## WNK3 (Serine/threonine-protein kinase WNK3), Homo sapiens

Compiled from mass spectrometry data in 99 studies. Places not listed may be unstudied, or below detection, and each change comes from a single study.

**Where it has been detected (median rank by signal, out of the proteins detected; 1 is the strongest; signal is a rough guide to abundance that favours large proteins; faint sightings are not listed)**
  cultured cancer cells	no. 780 of 8300 (1 study)
  enteroids	no. 1600 of 6300 (1 study)
  embryoid bodies	no. 1800 of 7200 (1 study)
  iPSC-derived cortical neurons	no. 1500 of 4600 (1 study)
  foreskin fibroblasts	no. 2200 of 9000 (1 study)
  embryonic stem cells	no. 2500 of 9000 (3 studies, 1800 to 3400)
  iPSC-derived neural cells	no. 2500 of 8300 (1 study)
  aortic smooth muscle cells	no. 2100 of 5300 (1 study)
  iPSC-derived neuronal cells	no. 2700 of 7600 (1 study)
  iPSC-derived midbrain progenitor cells	no. 2700 of 6700 (1 study)
  induced neurons	no. 2900 of 8000 (2 studies, 2800 to 3100)
  iPSC-derived cardiomyocytes	no. 3100 of 8600 (2 studies, 75 to 6100)
  COR-L24 cells	no. 3100 of 8500 (1 study)
  cortical organoids	no. 2700 of 6100 (1 study)
  glioma stem cells	no. 3200 of 8500 (2 studies, 2200 to 4100)
  intestinal epithelial cell monolayers	no. 2600 of 5500 (1 study)
  brain organoids (Homo sapiens with Oropouche virus)	no. 2600 of 5200 (1 study)
  H1299 cells	no. 3300 of 7500 (2 studies, 1300 to 5300)
  blastocyst	no. 3000 of 5800 (1 study)
  hepatocytes	no. 2400 of 3500 (1 study)
  BT-549 cells	no. 3500 of 7500 (1 study)
  hepatocyte spheroids	no. 2600 of 3700 (1 study)
  induced hepatocytes	no. 3200 of 5900 (1 study)
  Mast97 cells	no. 4000 of 8700 (1 study)
  KCNR cells	no. 4000 of 8700 (1 study)
  induced pluripotent stem cells	no. 3900 of 7800 (12 studies, middle half 2900 to 4600)
  iPSC-derived cardiac cells	no. 3700 of 6800 (1 study)
  germinal vesicle oocytes	no. 3500 of 6000 (1 study)
  MAST109 cells	no. 4300 of 8700 (1 study)
  brain	no. 3700 of 6300 (1 study)
  HEK293T cells	no. 4100 of 7600 (7 studies, 1000 to 6400)
  iPSC-derived neurons	no. 4300 of 8100 (3 studies, 3300 to 4600)
  cancer cell lines	no. 4100 of 7300 (1 study)
  SK-MEL-28 cells	no. 5200 of 11000 (1 study)
  neural progenitor cells	no. 4300 of 7500 (2 studies, 3600 to 5000)
  HFFF2 cells (Homo sapiens with Human betaherpesvirus 5)	no. 4100 of 6800 (1 study)
  MD55A3 cells	no. 4500 of 7700 (1 study)
  HEK293 cells	no. 4400 of 7200 (9 studies, middle half 3500 to 4800)
  hESC-derived organoids	no. 4400 of 7200 (1 study)
  cerebral organoids	no. 4600 of 7500 (3 studies, 660 to 4800)
  SH-SY5Y cells	no. 5000 of 8700 (5 studies, 4100 to 5200)
  U2OS cells	no. 5000 of 8000 (2 studies, 4700 to 5300)
  glioblastoma cells	no. 4800 of 7200 (1 study)
  prefrontal cortex	no. 5200 of 8500 (1 study)
  1321N1 cells	no. 6000 of 11000 (1 study)
  D283 Med cells	no. 5900 of 9600 (1 study)
  MEL202 R625G-DEG cells	no. 5300 of 7900 (1 study)
  iPSC-derived dopaminergic neurons	no. 5700 of 8800 (1 study)
  trophectoderm-like cells	no. 5700 of 8600 (1 study)
  lentoid bodies	no. 6000 of 8700 (1 study)

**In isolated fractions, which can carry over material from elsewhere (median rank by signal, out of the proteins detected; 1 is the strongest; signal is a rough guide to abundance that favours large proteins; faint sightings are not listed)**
  HEK293T cells, SEC61b-positive ER membrane vesicles	no. 260 of 1700 (1 study)
  HEK293T cells, microsomes	no. 1200 of 5600 (1 study)

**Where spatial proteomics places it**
  nucleus (UniProt gives cytoplasm)	NCI-H1975 cells
  actin cytoskeleton, cytosol	HEK293 cells
  cytosol	HEK293 cells

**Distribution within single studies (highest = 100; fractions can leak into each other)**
  BT-549 cells 100, HCC1569 cells 61, HCC1187 cells 43, HCC1937 cells 30, down to HCC1954 cells 22
  MDA-MB-157 cells 100, HCC1143 cells 84, HCC38 cells 79, HCC1419 cells 59, down to MCF7 cells 44
  embryoid bodies 100, induced pluripotent stem cells 94, foreskin fibroblasts 15
  induced pluripotent stem cells 100, RKO cells 10, HT-29 cells 9
  embryonic stem cells 100, embryoid bodies 46, foreskin fibroblasts 40
  COR-L24 cells 100, TT cells 15, SU.86.86 cells 7, KYSE-270 cells 5
  fractions of neural stem cells: cytosol 100, whole 76, nucleus 20
  fractions of HEK293T cells: SEC61b-positive ER membrane vesicles 100, whole 29, microsomes 25

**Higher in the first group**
  adrenocortical tumour vs normal adrenal tissue [adrenal gland tissue from children]: 1.5-fold (n=32)
  14 days of differentiation (PBS) vs undifferentiated [human neural stem cells differentiated in culture for 14 days vs human neural stem cells in culture]: 1.8-fold (n=3)
  cycloheximide (100 µg/ml, 24 h) vs DMSO [human HEK293 cells]: 1.3-fold (n=3)
  CC-885 (1 µM, 24 h) vs DMSO [human HEK293 cells]: 1.4-fold (n=3)
  induced hepatocytes vs iPSCs, both control [induced hepatocytes differentiated from human iPSCs in culture vs human induced pluripotent stem cells]: 2.2-fold (n=5)
  Ngn2-induced neurons (18 days) vs hiPSCs [human hiPSC-derived Ngn2-induced neurons vs human hiPSCs]: 2.2-fold (n=2)
  10 nM R1881 vs ethanol vehicle [human LNCaP cells grown in charcoal-stripped serum medium]: 2.8-fold (n=3)
  day 15 of differentiation vs day 0, wild type [human LUHMES cells differentiated towards neurons in culture]: quantified only in WT day 15 (n=3)
  palbociclib (7 days) vs DMSO, serum-free medium for the last 24 h [human MDA-MB-231 breast cancer cells]: 1.3-fold (n=3)
  CD44 siRNA knockdown vs control [human MDA-MB-468 breast cancer cells]: 2.8-fold (n=3)
  day 18 vs day 0 of neuronal induction, 2D culture [human ReNcell neural stem cells differentiated into neurons]: 1.5-fold (n=2)
  4 days vs 0 min of differentiation [human pluripotent stem cells differentiating into cerebral organoids]: 1.3-fold (n=4)

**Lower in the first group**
  cortical organoids (BrainPhys medium) vs undifferentiated iPSCs [10-week cortical organoids differentiated from human induced pluripotent stem cells vs human induced pluripotent stem cells (UCLiOO017-A-1 line)]: 5.7-fold (n=3)
  embryoid body differentiation vs undifferentiated stem cells [embryoid bodies differentiated from human HS980 embryonic stem cells vs human HS980 embryonic stem cells]: 2.1-fold (n=3)
  MG132 vs DMSO in cysteine-free medium [human HEK293T cells]: 1.6-fold (n=4)
  day 1 vs day 0 of neuronal differentiation [H9 human embryonic stem cells differentiating into induced neurons by NGN2 induction]: 1.3-fold (n=2)
  day 2 vs day 0 of neuronal differentiation [H9 human embryonic stem cells differentiating into induced neurons by NGN2 induction]: 1.7-fold (n=2)
  day 4 vs day 0 of neuronal differentiation [H9 human embryonic stem cells differentiating into induced neurons by NGN2 induction]: 1.6-fold (n=2)
  day 6 vs day 0 of neuronal differentiation [H9 human embryonic stem cells differentiating into induced neurons by NGN2 induction]: 1.5-fold (n=2); this study has 3 more such comparisons
  day 7 of neuronal induction vs undifferentiated iPSCs [human iPSC-derived cells carrying doxycycline-inducible NGN2, cultured feeder-free]: 1.5-fold (n=3)
  day 60 vs day 5 of maturation, wild type [human iPSC-derived cardiomyocytes]: 3.7-fold (n=3)
  day 17 of differentiation vs day 0 [human induced pluripotent stem cells differentiated into keratinocytes in culture]: 2.9-fold (n=5)
  day 3 of neuronal differentiation vs undifferentiated iPSCs [human KOLF2.1J iPSCs differentiated into neurons in culture]: 2.5-fold (n=5)
  day 7 of neuronal differentiation vs undifferentiated iPSCs [human KOLF2.1J iPSCs differentiated into neurons in culture]: 1.7-fold (n=5)
  day 9 of differentiation vs day 0 iPSCs [human Ff-I01 iPSCs differentiated into hepatocyte-like cells in 2D culture]: 1.5-fold (n=3)
  day 11 of differentiation vs day 0 iPSCs [human Ff-I01 iPSCs differentiated into hepatocyte-like cells in 2D culture]: 1.4-fold (n=3)
  day 13 of differentiation vs day 0 iPSCs [human Ff-I01 iPSCs differentiated into hepatocyte-like cells in 2D culture]: 1.5-fold (n=3)
  TBXT-inhibiting DARPin D4 vs control DARPin E3_5, both with IGFBP3 knockout [human UM-Chor1 chordoma cells expressing Cas9]: 2-fold (n=3)

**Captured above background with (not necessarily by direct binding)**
  GFP-NRBP1 pull-down vs wild-type cells (no GFP), untreated [anti-GFP pull-downs from human HEK293 cells]: quantified only in GFP-NRBP1 untreated (n=5, technical repeats)
  GFP-NRBP1 pull-down vs wild-type cells (no GFP), both treated with 0.5 M sorbitol for 30 min [anti-GFP pull-downs from human HEK293 cells]: quantified only in GFP-NRBP1 sorbitol (n=5, technical repeats)
  GFP-TRIB3 N-terminal deletion pull-down vs GFP alone [anti-GFP pull-downs from human HEK293T cells transiently expressing GFP-fusion proteins]: quantified only in TRIB3 dN (n=3)

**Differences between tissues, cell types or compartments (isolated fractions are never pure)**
  fibroblasts vs iPSCs [Homo sapiens]: 5.7-fold lower (n=3)
  foreskin fibroblasts vs HS980 embryonic stem cells [Homo sapiens]: 2.5-fold lower (n=3)
  HT-29 cells vs iPSCs [Homo sapiens]: 9.9-fold lower (n=3)
  nucleus vs whole cell input [human neural stem cells]: 3.3-fold lower (n=4)
  nucleus vs cytosol [human neural stem cells]: 4.5-fold lower (n=4)
  RKO cells vs iPSCs [Homo sapiens]: 9.6-fold lower (n=3)

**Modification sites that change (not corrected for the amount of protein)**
  S112 phosphorylation (A0A087WYK2): 8 days vs 0 min of differentiation [human pluripotent stem cells differentiating into cerebral organoids]: 1.7-fold lower (n=4)
  S1329 phosphorylation (Q9BYP7): 10% serum (10 min) vs untreated [human ML-1 cells]: 3.2-fold higher (n=4)
  S1471 phosphorylation (A0A087WYK2): 4 days vs 0 min of differentiation [human pluripotent stem cells differentiating into cerebral organoids]: 1.3-fold higher (n=4)
  S1585 phosphorylation (Q9BYP7): MRTX1257 (24 h) vs DMSO [human NCI-H358 lung cancer cells]: 1.5-fold lower (n=4)
  S47 phosphorylation (A0A087WYK2): 8 days vs 0 min of differentiation [human pluripotent stem cells differentiating into cerebral organoids]: 1.4-fold lower (n=4)
  S49 phosphorylation (A0A087WYK2): 4 days vs 0 min of differentiation [human pluripotent stem cells differentiating into cerebral organoids]: 1.4-fold lower (n=4)
  S49 phosphorylation (A0A087WYK2): 8 days vs 0 min of differentiation [human pluripotent stem cells differentiating into cerebral organoids]: 1.6-fold lower (n=4)
  S682 phosphorylation (Q9BYP7): 10% serum (10 min) vs untreated [human ML-1 cells]: 4.9-fold higher (n=4)
  S701 phosphorylation (A0A087WYK2): 8 days vs 0 min of differentiation [human pluripotent stem cells differentiating into cerebral organoids]: 1.3-fold lower (n=4)
  S734 phosphorylation (Q9BYP7): bFGF (50 ng/ml, 5 min) vs PBS, both with DMSO pretreatment [human D425 medulloblastoma cells]: 1.4-fold higher (n=3)